At5g23575 (AT5g08500/MAH20_6) in Arabidopsis thaliana

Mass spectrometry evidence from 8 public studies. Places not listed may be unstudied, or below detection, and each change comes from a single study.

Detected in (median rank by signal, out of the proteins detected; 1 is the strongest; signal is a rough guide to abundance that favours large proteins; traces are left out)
• mature pollen | rank 890 of 3700 (1 study)
• root | rank 3200 of 7100 (4 studies, 1300 to 4200)
• seed | rank 3400 of 7800 (1 study)
• whole plant | rank 5100 of 10000 (1 study)

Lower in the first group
• imbibed (48 h) vs after-ripened seeds, monosomal fraction — seeds of Arabidopsis thaliana accession Cvi-0 — 3.4x (n=3)
• Cvi-0 vs Col-0, imbibed seeds, polysomal fraction — seeds of Arabidopsis thaliana accession Cvi-0 vs seeds of Arabidopsis thaliana accession Col-0 — 2.6x (n=3)